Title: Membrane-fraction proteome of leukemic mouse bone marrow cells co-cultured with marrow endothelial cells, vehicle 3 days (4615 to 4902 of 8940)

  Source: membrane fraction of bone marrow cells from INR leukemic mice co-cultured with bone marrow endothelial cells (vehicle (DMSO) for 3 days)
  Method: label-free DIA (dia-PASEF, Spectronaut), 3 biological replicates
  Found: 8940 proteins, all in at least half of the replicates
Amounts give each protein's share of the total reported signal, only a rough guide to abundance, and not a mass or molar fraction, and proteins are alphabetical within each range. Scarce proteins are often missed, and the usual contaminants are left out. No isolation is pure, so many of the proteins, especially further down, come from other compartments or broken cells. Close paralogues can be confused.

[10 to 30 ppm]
Gene,Accession,Annotated in
Aarsd1,Q3THG9,cytoplasm
Aatf,Q9JKX4,nucleus and nucleolus
Abca2,P41234,endosome membrane and lysosome
Abraxas1,Q8BPZ8,nucleus
Acap2,Q6ZQK5,endosome membrane and cell membrane
Ackr3,P56485,cell membrane and early endosome
Acox2,Q9QXD1,peroxisome
Adprs,Q8CG72,nucleus and cytoplasm
Agap3,Q8VHH5,cytoplasm
Anapc7,Q9WVM3,cytoplasm and cytoskeleton
Ankrd13c,Q3UX43,endoplasmic reticulum
Ankrd44,B2RXR6,
Arhgap23,Q69ZH9,
Arid3a,Q62431,nucleus and cytoplasm
Arid4b,A2CG63,nucleus
Ate1,Q9Z2A5,nucleus and cytoplasm
Atg101,Q9D8Z6,cytoplasm and preautophagosomal structure
Atl1,Q8BH66,endoplasmic reticulum and Golgi
Atp5mc2,P56383,mitochondrion
Atrn,Q9WU60,cell membrane
Baz1a,O88379,nucleus
Bcl10,Q9Z0H7,cytoplasm and membrane raft
Bcl2l11,O54918,membrane and mitochondrion
Bdh1,Q80XN0,mitochondrion
Bhlha15,Q9QYC3,nucleus
Bloc1s1,O55102,mitochondrion and cytoplasm
Bnip2,O54940,cytoplasm and perinuclear region
Brat1,Q8C3R1,nucleus and cytoplasm
Cblb,Q3TTA7,cytoplasm
Ccdc124,Q9D8X2,cytoplasm and cytoskeleton
Ccdc50,Q810U5,cytoplasm
Ccdc90b,Q8C3X2,mitochondrion
Ccna2,P51943,nucleus and cytoplasm
Cd109,Q8R422,cell membrane
Cd72,P21855,membrane
Cdc27,A2A6Q5,nucleus and cytoplasm
Cdc40,Q9DC48,nucleus
Cdca7,Q9D0M2,nucleus and cytoplasm
Cdk2ap1,O35207,nucleus and chromosome
Cebpz,P53569,nucleus
Cebpzos,Q8BTE5,mitochondrion
Cetn3,O35648,cytoplasm and cytoskeleton
Chchd1,Q9CQA6,mitochondrion and nucleus
Chst11,Q9JME2,Golgi
Cmc1,Q9CPZ8,mitochondrion
Cmc2,Q8K199,mitochondrion
Cmtm3,Q99LJ5,membrane
Cnot4,Q8BT14,cytoplasm and nucleus
Coa7,Q921H9,mitochondrion
Cog2,Q921L5,Golgi
Cog6,Q8R3I3,Golgi
Cryl1,Q99KP3,cytoplasm
Cxxc1,Q9CWW7,nucleus
Cyb561a3,Q6P1H1,late endosome membrane and lysosome
D17h6s53e,Q9Z1R4,
Dapp1,Q9QXT1,cytoplasm and membrane
Dda1,Q9D9Z5,
Dennd11,Q3UHG7,
Denr,Q9CQJ6,cytoplasm
Dgke,Q9R1C6,membrane and cytoplasm
Dmd,P11531,cell membrane and sarcolemma
Dnajc25,A2ALW5,membrane
Dr1,Q91WV0,nucleus
Dtl,Q3TLR7,nucleus and cytoplasm
Ehmt1,Q5DW34,nucleus and chromosome
Eif1ad,Q3THJ3,nucleus
Eif4e2,Q8BMB3,cytoplasm and p-body
Eif4g3,Q80XI3,
Elovl5,Q8BHI7,endoplasmic reticulum and cell projection
Eml3,Q8VC03,cytoplasm and cytoskeleton
Eng,Q63961,cell membrane
Entpd6,Q3U0P5,Golgi and secreted
Epsti1,Q8VDI1,
Esrra,O08580,nucleus and cytoplasm
Etnk1,Q9D4V0,cytoplasm
Eya3,P97480,cytoplasm and nucleus
Fadd,Q61160,cytoplasm
Fam185a,Q7TPD2,
Fastkd1,Q6DI86,mitochondrion
Fastkd3,Q8BSN9,mitochondrion
Fbxw11,Q5SRY7,cytoplasm and nucleus
Fcho2,Q3UQN2,membrane and clathrin-coated pit
Flt1,P35969,cell membrane and endosome
Flvcr1,B2RXV4,cell membrane and mitochondrion
Fnbp4,Q6ZQ03,
Fntb,Q8K2I1,
Foxk2,Q3UCQ1,nucleus and cytoplasm
Foxp1,P58462,nucleus
Fyco1,Q8VDC1,cytoplasmic vesicle and autophagosome
Gabpb1,Q00420,nucleus
Gbp4,A4UUI3,Golgi and cytoplasm
Gbp5,Q8CFB4,cytoplasmic vesicle membrane and Golgi
Gcc1,Q9D4H2,cytoplasm and Golgi
Gm12250,Q0GUM3,membrane and cytoplasmic vesicle membrane
Gmpr,Q9DCZ1,
Gnaz,O70443,membrane
Gpr89,Q8BS95,Golgi
Gsdme,Q9Z2D3,cell membrane and cytoplasm
Gsk3a,Q2NL51,
Gtf2e2,Q9D902,nucleus
Gtf2h4,O70422,nucleus
H2-Q10,P01898,membrane
Hectd3,Q3U487,cytoplasm and perinuclear region
Hfe,P70387,cell membrane
Hvcn1,Q3U2S8,cell membrane and apical cell membrane
Icmt,Q9EQK7,endoplasmic reticulum
Ift140,E9PY46,cytoplasm and cytoskeleton
Imp3,Q921Y2,nucleus and nucleolus
Iqsec1,Q8R0S2,cytoplasm and nucleus
Irak4,Q8R4K2,cytoplasm
Irgm2,A0A140LIF8,cytoplasmic vesicle membrane and Golgi
Jmjd1c,Q69ZK6,nucleus
Kcnk10,Q8BUW1,cell membrane
Kdm2a,P59997,nucleus and nucleoplasm
Khdc4,Q3TCX3,nucleus and cytoplasm
Klhl25,Q8R2P1,
Kras,P32883,cell membrane and endomembrane system
Krit1,Q6S5J6,cytoplasm and cytoskeleton
Lrch3,Q8BVU0,cytoplasm
Lrp5,Q91VN0,membrane and endoplasmic reticulum
LRWD1,Q8BUI3,nucleus and chromosome
Ltc4s,Q60860,nucleus and endoplasmic reticulum
Map2k7,Q8CE90,nucleus and cytoplasm
Map4k1,P70218,
Max,P28574,nucleus and cell projection
Mboat2,Q8R3I2,endoplasmic reticulum
Mbtd1,Q6P5G3,nucleus and chromosome
Mbtps2,Q8CHX6,membrane and cytoplasm
Mcf2l,Q64096,cytoplasm and cell membrane
Mcoln1,Q99J21,late endosome membrane and lysosome
Med18,Q9CZ82,nucleus
Med23,Q80YQ2,nucleus
Mef2d,Q63943,nucleus
Metap2,O08663,cytoplasm
Miga1,Q4QQM5,mitochondrion
Mkln1,O89050,cytoplasm and cytosol
Mlh1,Q9JK91,nucleus and chromosome
Mllt10,O54826,nucleus
Mlst8,Q9DCJ1,lysosome and cytoplasm
Morc2a,Q69ZX6,nucleus and cytoplasm
Mprip,P97434,cytoplasm and cytoskeleton
Mrc1,Q61830,endosome membrane and cell membrane
Mrpl15,Q9CPR5,mitochondrion
Mrpl3,Q99N95,mitochondrion
Mrpl35,Q9CQL6,mitochondrion
Mrps17,Q9CQE3,mitochondrion
Msi2,Q920Q6,cytoplasm
Myef2,Q8C854,nucleus
Myo7a,P97479,cytoplasm and cell cortex
Naaa,Q9D7V9,lysosome and membrane
Ncoa2,Q61026,nucleus
Nedd8,P29595,nucleus
Neil1,Q8K4Q6,cytoplasm and cytoskeleton
Nfatc1,O88942,cytoplasm and nucleus
Nfatc2ip,O09130,nucleus and cytoplasm
Nfkb2,Q9WTK5,nucleus and cytoplasm
Nin,Q61043,cytoplasm and cytoskeleton
Nmd3,Q99L48,cytoplasm and nucleus
Nol11,Q8BJW5,nucleus and nucleolus
Npepl1,Q6NSR8,
Nr2c2,P49117,nucleus
Nrp2,O35375,membrane
Nub1,P54729,nucleus
Nudt13,Q8JZU0,mitochondrion
Nudt16l1,Q8VHN8,nucleus
Nvl,Q9DBY8,nucleus and nucleolus
Obi1,Q8K2Y0,chromosome
Ogg1,O08760,nucleus and nucleoplasm
Ostm1,Q8BGT0,lysosome
Otud4,B2RRE7,cytoplasm and nucleus
Otud6b,Q8K2H2,
Pam16,Q9CQV1,mitochondrion
Pan3,Q640Q5,cytoplasm and p-body
Patz1,Q5NBY9,nucleus
Pde3b,Q61409,membrane
Pdss1,Q33DR2,mitochondrion
Pfkfb4,Q6DTY7,
Pgap2,Q3TQR0,Golgi
Pggt1b,Q8BUY9,
Phc2,Q9QWH1,nucleus
Phf6,Q9D4J7,nucleus and nucleolus
Phldb1,Q6PDH0,
Pign,Q9R1S3,endoplasmic reticulum
Plcg1,Q62077,cell projection and lamellipodium
Plscr4,P58196,cell membrane and nucleus
Plxnd1,Q3UH93,cell membrane and cell projection
Polr3c,Q9D483,nucleus
Ppp1r21,Q3TDD9,early endosome
Ppp4r3b,Q922R5,cytoplasm and cytoskeleton
Ppp5c,Q60676,nucleus and cytoplasm
Prkci,Q62074,cytoplasm and membrane
Prpf3,Q922U1,nucleus
Psmd4,O35226,
Psmf1,Q8BHL8,cytoplasm and endoplasmic reticulum
Ptpn12,P35831,cytoplasm and cell junction
Pym1,Q8CHP5,cytoplasm and nucleus
Q8C3W1,Q8C3W1,cytoplasm
Q9D937,Q9D937,
Ramac,Q9CQY2,nucleus
Ranbp10,Q6VN19,cytoplasm and nucleus
Rapgef3,Q8VCC8,cytoplasm and membrane
Rb1cc1,Q9ESK9,nucleus and cytoplasm
Rbm33,Q9CXK9,nucleus and cytoplasm
Rbm4,Q8C7Q4,nucleus and nucleolus
Rbsn,Q80Y56,cell membrane and early endosome membrane
Rcl1,Q9JJT0,nucleus and nucleolus
Rcsd1,Q3UZA1,
Rfk,Q8CFV9,cytoplasm
Rfx1,P48377,nucleus
Rnft1,Q9DCN7,early endosome membrane
Rpl38,Q9JJI8,cytoplasm
Rps6ka2,Q9WUT3,nucleus and cytoplasm
Rpusd4,Q9CWX4,mitochondrion and nucleus
Rrp1,P56183,nucleus and nucleolus
Rtl5,Q5DTT4,
Saal1,Q9D2C2,nucleus
Scarf1,Q5ND28,membrane
Setd7,Q8VHL1,nucleus and chromosome
Sh3pxd2a,O89032,cytoplasm and cell projection
Slc25a45,Q8CFJ7,mitochondrion
Slc39a6,Q8C145,cell membrane and cell projection
Slc44a1,Q6X893,cell membrane and mitochondrion
Smarcad1,Q04692,nucleus and chromosome
Smim20,D3Z7Q2,mitochondrion and secreted
Smndc1,Q8BGT7,nucleus and cajal body
Smyd5,Q3TYX3,cytoplasm
Sppl2b,Q3TD49,cell membrane and Golgi
Spry2,Q9QXV8,cytoplasm and cytoskeleton
Srpk2,O54781,cytoplasm and nucleus
Srsf5,O35326,nucleus
Stard4,Q99JV5,
Stn1,Q8K2X3,nucleus and chromosome
Stx2,Q00262,membrane
Sys1,Q78S06,Golgi
Taf6l,Q8R2K4,nucleus
Tbc1d20,Q9D9I4,membrane
Tbc1d31,Q6NXY1,cytoplasm and cytoskeleton
Tbpl1,P62340,cytoplasm and nucleus
Tc2n,Q91XT6,nucleus
Tcerg1,Q8CGF7,nucleus
Tdp1,Q8BJ37,nucleus and cytoplasm
Tfdp1,Q08639,nucleus and cytoplasm
Tgfbi,P82198,secreted and extracellular space
Thap4,Q6P3Z3,cytoplasm and nucleus
Tifab,Q8JZM6,
Timeless,Q9R1X4,nucleus and chromosome
Tinagl1,Q99JR5,secreted
Tlr2,Q9QUN7,cell membrane and cytoplasmic vesicle
Tlr7,P58681,endosome membrane and endoplasmic reticulum
Tmc8,Q7TN58,endoplasmic reticulum and Golgi
Tmem126b,Q9D1R1,mitochondrion
Tmem129,Q8K304,endoplasmic reticulum
Tmem131l,Q3U3D7,cell membrane and endoplasmic reticulum
Tmem143,Q8VD26,membrane
Tmem167b,Q80X45,Golgi
Tnfrsf1a,P25118,cell membrane and Golgi
Tns3,Q5SSZ5,cell junction and focal adhesion
Toe1,Q9D2E2,nucleus and nucleolus
Trim12a,Q99PQ1,cytoplasm
Trim21,Q62191,cytoplasm and cytoplasmic vesicle
Triobp,Q99KW3,nucleus and cytoplasm
Trir,Q9D735,
Trmu,Q9DAT5,mitochondrion
Trpm7,Q923J1,cell membrane and cytoplasmic vesicle membrane
Ttc38,A3KMP2,
Tut1,Q8R3F9,nucleus and nucleolus
Uba5,Q8VE47,cytoplasm and nucleus
Ubash3b,Q8BGG7,cytoplasm and nucleus
Ube2g1,P62254,
Ube2q1,Q7TSS2,nucleus and cell projection
Ube3c,Q80U95,
Ubr2,Q6WKZ8,nucleus and chromosome
Uhrf1,Q8VDF2,nucleus
Usp38,Q8BW70,cytoplasm and nucleus
Utp3,Q9JI13,nucleus and nucleolus
Vamp4,O70480,Golgi
Vps37c,Q8R105,late endosome membrane
Vps8,Q0P5W1,
Wars2,Q9CYK1,mitochondrion
Wbp11,Q923D5,nucleus and cytoplasm
Wdr44,Q6NVE8,cytoplasm and cytosol
Wdr73,Q9CWR1,cytoplasm and cytoskeleton
Wdr75,Q3U821,nucleus and nucleolus
Wdtc1,Q80ZK9,
Xab2,Q9DCD2,nucleus
Xrcc1,Q60596,nucleus and chromosome
Zfand5,O88878,cytoplasm
Zfr,O88532,nucleus and cytoplasm